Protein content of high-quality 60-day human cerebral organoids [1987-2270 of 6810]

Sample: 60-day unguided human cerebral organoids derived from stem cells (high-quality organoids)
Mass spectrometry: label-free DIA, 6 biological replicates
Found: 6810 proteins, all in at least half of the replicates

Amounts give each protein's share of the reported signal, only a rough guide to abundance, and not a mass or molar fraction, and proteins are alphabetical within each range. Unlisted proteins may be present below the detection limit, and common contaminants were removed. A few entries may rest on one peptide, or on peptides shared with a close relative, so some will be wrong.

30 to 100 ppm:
AAMP (Angio-associated migratory cell protein); ABCF3 (ATP-binding cassette sub-family F member 3); ABHD12 (Lysophosphatidylserine lipase ABHD12); ABI1 (Abl interactor 1); ADI1 (Acireductone dioxygenase); ADPRS (ADP-ribosylhydrolase ARH3); AGA (N(4)-(beta-N-acetylglucosaminyl)-L-asparaginase); AGK (Acylglycerol kinase, mitochondrial); AK4 (Adenylate kinase 4, mitochondrial); AKAP8 (A-kinase anchor protein 8); ALDH1B1 (Aldehyde dehydrogenase X, mitochondrial); ALPL (Alkaline phosphatase, tissue-nonspecific isozyme); ANXA3 (Annexin A3); ARFGAP3 (ADP-ribosylation factor GTPase-activating protein 3); ARID2 (AT-rich interactive domain-containing protein 2); ARMC10 (Armadillo repeat-containing protein 10); ARPC5 (Actin-related protein 2/3 complex subunit 5); ASNS (Asparagine synthetase [glutamine-hydrolyzing]); ATE1 (Arginyl-tRNA--protein transferase 1); ATG7 (Ubiquitin-like modifier-activating enzyme ATG7); ATP6V1G1 (V-type proton ATPase subunit G 1); ATXN2 (Ataxin-2); BAD (Bcl2-associated agonist of cell death); BCAP31 (B-cell receptor-associated protein 31); BCL7C (B-cell CLL/lymphoma 7 protein family member C); BPNT1 (3'(2'),5'-bisphosphate nucleotidase 1); C11orf54 (Ester hydrolase C11orf54); CACHD1 (VWFA and cache domain-containing protein 1); CACNA2D2 (Voltage-dependent calcium channel subunit alpha-2/delta-2).
CADPS (Calcium-dependent secretion activator 1); CAMK1D (Calcium/calmodulin-dependent protein kinase type 1D); CAMK2G (Calcium/calmodulin-dependent protein kinase type II subunit gamma); CCDC88A (Girdin); CD276 (CD276 antigen); CD99L2 (CD99 antigen-like protein 2); CDIPT (CDP-diacylglycerol--inositol 3-phosphatidyltransferase); CDK6 (Cyclin-dependent kinase 6); CEPT1 (Choline/ethanolaminephosphotransferase 1); CFAP20 (Cilia- and flagella-associated protein 20); CHMP1A (Charged multivesicular body protein 1a); CHMP5 (Charged multivesicular body protein 5); CLIC6 (Chloride intracellular channel protein 6); CMTR1 (Cap-specific mRNA (nucleoside-2'-O-)-methyltransferase 1); COA6 (Cytochrome c oxidase assembly factor 6 homolog); CORO7 (Coronin-7); CPS1 (Carbamoyl-phosphate synthase [ammonia], mitochondrial); CRAT (Carnitine O-acetyltransferase); CSNK2A2 (Casein kinase II subunit alpha'); CSTF3 (Cleavage stimulation factor subunit 3); CYFIP1 (Cytoplasmic FMR1-interacting protein 1); DAG1 (Dystroglycan 1); DCAKD (Dephospho-CoA kinase domain-containing protein); DCTD (Deoxycytidylate deaminase); DDX18 (ATP-dependent RNA helicase DDX18); DENND5A (DENN domain-containing protein 5A); DFFA (DNA fragmentation factor subunit alpha); DIAPH1 (Protein diaphanous homolog 1); DNAJA3 (DnaJ homolog subfamily A member 3, mitochondrial).
DNAJA4 (DnaJ homolog subfamily A member 4); DNAJC11 (DnaJ homolog subfamily C member 11); DNAJC13 (DnaJ homolog subfamily C member 13); DNMT1 (DNA (cytosine-5)-methyltransferase 1); DOCK1 (Dedicator of cytokinesis protein 1); DPF2 (Zinc finger protein ubi-d4); ECI2 (Enoyl-CoA delta isomerase 2); ELMO2 (Engulfment and cell motility protein 2); ELP3 (Elongator complex protein 3); EMD (Emerin); EML1 (Echinoderm microtubule-associated protein-like 1); EPB41L5 (Band 4.1-like protein 5); EXOSC2 (Exosome complex component RRP4); EXOSC7 (Exosome complex component RRP42); EXOSC9 (Exosome complex component RRP45); FABP7 (Fatty acid-binding protein, brain); FAH (Fumarylacetoacetase); FBL (rRNA 2'-O-methyltransferase fibrillarin); FBLN1 (Fibulin-1); FKBP5 (Peptidyl-prolyl cis-trans isomerase FKBP5); FLAD1 (FAD synthase); FLNC (Filamin-C); FMC1 (Protein FMC1 homolog); FNBP1L (Formin-binding protein 1-like); FTL (Ferritin light chain); FTO (Alpha-ketoglutarate-dependent dioxygenase FTO); FUBP3 (Far upstream element-binding protein 3); GAR1 (H/ACA ribonucleoprotein complex subunit 1); GATAD2A (Transcriptional repressor p66-alpha).
GBA1 (Lysosomal acid glucosylceramidase); GLDC (Glycine dehydrogenase (decarboxylating), mitochondrial); GLG1 (Golgi apparatus protein 1); GLTP (Glycolipid transfer protein); GNAZ (Guanine nucleotide-binding protein G(z) subunit alpha); GNPAT (Dihydroxyacetone phosphate acyltransferase); GOLT1B (Vesicle transport protein GOT1B); GON7 (EKC/KEOPS complex subunit GON7); GPM6A (Neuronal membrane glycoprotein M6-a); GPX8 (Probable glutathione peroxidase 8); GRSF1 (G-rich sequence factor 1); GSK3A (Glycogen synthase kinase-3 alpha); GTF3C1 (General transcription factor 3C polypeptide 1); GTPBP1 (GTP-binding protein 1); GTPBP4 (GTP-binding protein 4); HEXA (Beta-hexosaminidase subunit alpha); HGH1 (Protein HGH1 homolog); HMGCL (Hydroxymethylglutaryl-CoA lyase, mitochondrial); HMOX2 (Heme oxygenase 2); HPF1 (Histone PARylation factor 1); INTS11 (Integrator complex subunit 11); KBTBD11 (Kelch repeat and BTB domain-containing protein 11); KHDRBS2 (KH domain-containing, RNA-binding, signal transduction-associated protein 2); KPNA1 (Importin subunit alpha-5); L1CAM (Neural cell adhesion molecule L1); LBR (Delta(14)-sterol reductase LBR); LMAN2L (VIP36-like protein); LPCAT3 (Lysophospholipid acyltransferase 5); LRPAP1 (Alpha-2-macroglobulin receptor-associated protein).
LRRC4B (Leucine-rich repeat-containing protein 4B); LSM12 (Protein LSM12); LSM14B (Protein LSM14 homolog B); LSM2 (U6 snRNA-associated Sm-like protein LSm2); LZIC (Protein LZIC); MAGED1 (Melanoma-associated antigen D1); MANBA (Beta-mannosidase); MAP1A (Microtubule-associated protein 1A); MAP1LC3A (Microtubule-associated protein 1 light chain 3 alpha); MAP2K1 (Dual specificity mitogen-activated protein kinase kinase 1); MAP2K4 (Dual specificity mitogen-activated protein kinase kinase 4); MEAK7 (MTOR-associated protein MEAK7); METTL26 (Methyltransferase-like 26); MEX3A (RNA-binding protein MEX3A); MRPS22 (Small ribosomal subunit protein mS22); MRPS23 (Small ribosomal subunit protein mS23); MSH5 (MutS protein homolog 5); MT-ATP6 (ATP synthase F(0) complex subunit a); MT-ND4 (NADH-ubiquinone oxidoreductase chain 4); MTCH2 (Mitochondrial carrier homolog 2); MTOR (Serine/threonine-protein kinase mTOR); MTX1 (Metaxin-1); MTX3 (Metaxin-3); MYADM (Myeloid-associated differentiation marker); MYO5A (Unconventional myosin-Va); NAA25 (N-alpha-acetyltransferase 25, NatB auxiliary subunit); NAT10 (RNA cytidine acetyltransferase); NAT14 (Probable N-acetyltransferase 14); NBN (Nibrin).
NCAPH (Condensin complex subunit 2); NCLN (BOS complex subunit NCLN); NCOA5 (Nuclear receptor coactivator 5); NFIA (Nuclear factor 1 A-type); NIPSNAP3A (Protein NipSnap homolog 3A); NLN (Neurolysin, mitochondrial); NME3 (Nucleoside diphosphate kinase 3); NOVA1 (RNA-binding protein Nova-1); NPTN (Neuroplastin); NR2F2 (COUP transcription factor 2); NRDC (Nardilysin); NRF1 (Nuclear respiratory factor 1); NT5C2 (Cytosolic purine 5'-nucleotidase); NUDCD2 (NudC domain-containing protein 2); NUDCD3 (NudC domain-containing protein 3); NUDT16L1 (Tudor-interacting repair regulator protein); NUDT9 (ADP-ribose pyrophosphatase, mitochondrial); NUP160 (Nuclear pore complex protein Nup160); NUP62 (Nuclear pore glycoprotein p62); NUP88 (Nuclear pore complex protein Nup88); NUP98 (Nuclear pore complex protein Nup98-Nup96); OPA1 (Dynamin-like GTPase OPA1, mitochondrial); OS9 (Protein OS-9); OSBPL8 (Oxysterol-binding protein-related protein 8); OTX2 (Homeobox protein OTX2); PBRM1 (Protein polybromo-1); PCCA (Propionyl-CoA carboxylase alpha chain, mitochondrial); PCYT1A (Choline-phosphate cytidylyltransferase A); PDCL3 (Phosducin-like protein 3).
PDHX (Pyruvate dehydrogenase protein X component, mitochondrial); PGAM5 (Serine/threonine-protein phosphatase PGAM5, mitochondrial); PHC2 (Polyhomeotic-like protein 2); PITPNB (Phosphatidylinositol transfer protein beta isoform); PKIG (cAMP-dependent protein kinase inhibitor gamma); PKN2 (Serine/threonine-protein kinase N2); PLBD2 (Putative phospholipase B-like 2); PLOD1 (Procollagen-lysine,2-oxoglutarate 5-dioxygenase 1); PNN (Pinin); PNPT1 (Polyribonucleotide nucleotidyltransferase 1, mitochondrial); POLR1C (DNA-directed RNA polymerases I and III subunit RPAC1); POLR2D (DNA-directed RNA polymerase II subunit RPB4); PPM1B (Protein phosphatase 1B); PPP4R3A (Serine/threonine-protein phosphatase 4 regulatory subunit 3A); PRKAG1 (5'-AMP-activated protein kinase subunit gamma-1); PRPSAP1 (Phosphoribosyl pyrophosphate synthase-associated protein 1); PRRC1 (Protein PRRC1); PSMD10 (26S proteasome non-ATPase regulatory subunit 10); PTGFRN (Prostaglandin F2 receptor negative regulator); PUM1 (Pumilio homolog 1); QDPR (Dihydropteridine reductase); RAB13 (Ras-related protein Rab-13); RAB38 (Ras-related protein Rab-38); RAB5B (Ras-related protein Rab-5B); RAB5C (Ras-related protein Rab-5C); RABL2A (Rab-like protein 2A); RBM22 (Pre-mRNA-splicing factor RBM22); RBM26 (RNA-binding protein 26); RBM47 (RNA-binding protein 47).
RDH11 (Retinol dehydrogenase 11); RETREG3 (Reticulophagy regulator 3); RFC3 (Replication factor C subunit 3); RMDN1 (Regulator of microtubule dynamics protein 1); RMDN3 (Regulator of microtubule dynamics protein 3); RNF213 (E3 ubiquitin-protein ligase RNF213); RP2 (Protein XRP2); RPA2 (Replication protein A 32 kDa subunit); RPL36A (Large ribosomal subunit protein eL42); RPP30 (Ribonuclease P protein subunit p30); SBDS (Ribosome maturation protein SBDS); SDCBP (Syntenin-1); SEC13 (Protein SEC13 homolog); SEC61G (Protein transport protein Sec61 subunit gamma); SEC63 (Translocation protein SEC63 homolog); SF3A2 (Splicing factor 3A subunit 2); SF3B5 (Splicing factor 3B subunit 5); SH3GLB2 (Endophilin-B2); SHPK (Sedoheptulokinase); SLC25A22 (Mitochondrial glutamate carrier 1); SLC33A1 (Acetyl-coenzyme A transporter 1); SLK (STE20-like serine/threonine-protein kinase); SLTM (SAFB-like transcription modulator); SMC4 (Structural maintenance of chromosomes protein 4); SMIM20 (Small integral membrane protein 20); SNPH (Syntaphilin); SNRNP40 (U5 small nuclear ribonucleoprotein 40 kDa protein); SORD (Sorbitol dehydrogenase); SORT1 (Sortilin).
SRSF11 (Serine/arginine-rich splicing factor 11); SSR3 (Translocon-associated protein subunit gamma); STAU1 (Double-stranded RNA-binding protein Staufen homolog 1); STK4 (Serine/threonine-protein kinase 4); SUCLG1 (Succinate--CoA ligase [ADP/GDP-forming] subunit alpha, mitochondrial); SURF1 (Surfeit locus protein 1); SVEP1 (Sushi, von Willebrand factor type A, EGF and pentraxin domain-containing protein 1); SYT1 (Synaptotagmin-1); TARS3 (Threonine--tRNA ligase 2, cytoplasmic); TAX1BP3 (Tax1-binding protein 3); TBL1XR1 (F-box-like/WD repeat-containing protein TBL1XR1); TCEAL4 (Transcription elongation factor A protein-like 4); TERF2IP (Telomeric repeat-binding factor 2-interacting protein 1); TEX10 (Testis-expressed protein 10); TIGAR (Fructose-2,6-bisphosphatase TIGAR); TIMM44 (Mitochondrial import inner membrane translocase subunit TIM44); TJP2 (Tight junction protein 2); TLE5 (TLE family member 5); TMEM33 (Transmembrane protein 33); TMEM41A (Transmembrane protein 41A); TMEM65 (Transmembrane protein 65); TOMM70 (Mitochondrial import receptor subunit TOM70); TPP2 (Tripeptidyl-peptidase 2); TRIM67 (Tripartite motif-containing protein 67); TRIP12 (E3 ubiquitin-protein ligase TRIP12); TRIP13 (Pachytene checkpoint protein 2 homolog); TRMT10C (tRNA methyltransferase 10 homolog C); TRMT5 (tRNA (guanine(37)-N(1))-methyltransferase); TST (Thiosulfate sulfurtransferase).
UBA3 (NEDD8-activating enzyme E1 catalytic subunit); UBA6 (Ubiquitin-like modifier-activating enzyme 6); UBAP2L (Ubiquitin-associated protein 2-like); UBQLN1 (Ubiquilin-1); UCHL5 (Ubiquitin carboxyl-terminal hydrolase isozyme L5); UFL1 (E3 UFM1-protein ligase 1); UMPS (Uridine 5'-monophosphate synthase); UNC119B (Protein unc-119 homolog B); UPF1 (Regulator of nonsense transcripts 1); VANGL2 (Vang-like protein 2); VPS33B (Vacuolar protein sorting-associated protein 33B); VPS45 (Vacuolar protein sorting-associated protein 45); VWA5A (von Willebrand factor A domain-containing protein 5A); WASHC4 (WASH complex subunit 4); WDR11 (WD repeat-containing protein 11); WFS1 (Wolframin); XPO7 (Exportin-7); XXYLT1 (Xyloside xylosyltransferase 1); YARS2 (Tyrosine--tRNA ligase, mitochondrial); ZNF638 (Zinc finger protein 638); ZPR1 (Zinc finger protein ZPR1); ZSCAN18 (Zinc finger and SCAN domain-containing protein 18); ZW10 (Centromere/kinetochore protein zw10 homolog).